prmB, Ribosomal protein uL3 glutamine methyltransferase in Escherichia coli

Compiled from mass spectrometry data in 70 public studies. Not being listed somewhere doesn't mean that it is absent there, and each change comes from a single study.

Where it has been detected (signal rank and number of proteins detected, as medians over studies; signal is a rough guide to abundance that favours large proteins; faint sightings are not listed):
cultured cells (Escherichia coli with Escherichia phage hildybeyeler) — #560 of 2400 (1 study)
cultured cells (Escherichia coli with Eggerthella lenta) — #420 of 1300 (1 study)
biofilm — #560 of 2100 (2 studies, 360 to 750)
cultured cells (Escherichia coli with Piromyces finnis) — #550 of 1600 (1 study)
cultured cells — #660 of 1800 (60 studies, middle half 540 to 820)
cultured cells (Escherichia coli with Escherichia virus T7) — #930 of 2700 (1 study)
adhered cells — #560 of 950 (1 study)
SNU-C5 cells (Homo sapiens with Escherichia coli) — #6300 of 9100 (1 study)

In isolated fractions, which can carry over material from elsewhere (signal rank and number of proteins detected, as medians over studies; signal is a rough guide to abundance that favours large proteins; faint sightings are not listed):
cultured cells, soluble high molecular weight fraction — #210 of 1800 (1 study)
culture medium (Escherichia phage lambda with Escherichia coli) — #440 of 1500 (1 study)
cultured cells, soluble fraction — #530 of 2100 (1 study)
cultured cells, insoluble fraction — #630 of 2200 (1 study)

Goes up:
20S particles vs 30S particles, both in rneΔMTS strain, in 20S particles from sucrose gradients of Escherichia coli K-12 cells vs 30S ribosomal particles from sucrose gradients of Escherichia coli K-12 cells: 2.6× (n=3)
0.5 mM IPTG vs no IPTG, phaB plasmid, in engineered E. coli strain MX203 cultures: 2.1× (n=3)
EPEC-0 infection (2 h) vs uninfected, in human SNU-C5 colorectal cancer cells: 13× (n=2)
EPEC-1 infection (2 h) vs uninfected, in human SNU-C5 colorectal cancer cells: 58× (n=2)
EPEC-2 infection (2 h) vs uninfected, in human SNU-C5 colorectal cancer cells: 48× (n=2)
EPEC-1 TirAA infection (2 h) vs uninfected, in human SNU-C5 colorectal cancer cells: 69× (n=2)

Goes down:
PDMS 1:80 vs PDMS 1:5 surface, in Escherichia coli K-12 cells adhered for 3 h to polydimethylsiloxane (PDMS) surfaces: 2.1× (n=4)
fur ryhB double deletion vs wild type, anaerobic growth, in uropathogenic Escherichia coli CFT073 cells grown in MOPS glucose minimal medium: 2.9× (n=3)
aerobic vs anaerobic growth, wild type, in uropathogenic Escherichia coli CFT073 cells grown in MOPS glucose minimal medium: 1.9× (n=3)
sdsR deletion vs wild type, in Escherichia coli K-12 MG1655 cells grown in Gutnick minimal medium and nitrogen-starved for 24 h: 1.5× (n=3)

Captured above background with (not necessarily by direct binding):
Resc4 pull-down vs column without bait, in soluble lysate of Escherichia coli on Ni-NTA columns: 21× (n=2)